**purT Formate-dependent phosphoribosylglycinamide formyltransferase in Methanococcus maripaludis**

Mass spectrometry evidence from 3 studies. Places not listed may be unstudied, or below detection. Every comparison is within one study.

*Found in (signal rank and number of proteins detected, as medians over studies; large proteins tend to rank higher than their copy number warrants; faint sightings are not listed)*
- cultured cells; #340 of 730 (3 studies, 210 to 350)
- cultured cells (Methanococcus maripaludis with Desulfovibrio vulgaris); #1500 of 3000 (1 study)

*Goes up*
- syntrophic coculture of Methanococcus maripaludis and Desulfovibrio vulgaris; HR2 coculture sample 300 vs ancestral coculture: 3.2× (n=5)
- syntrophic coculture of Methanococcus maripaludis and Desulfovibrio vulgaris; HR2 coculture sample 1000 vs ancestral coculture: 3.7× (n=5)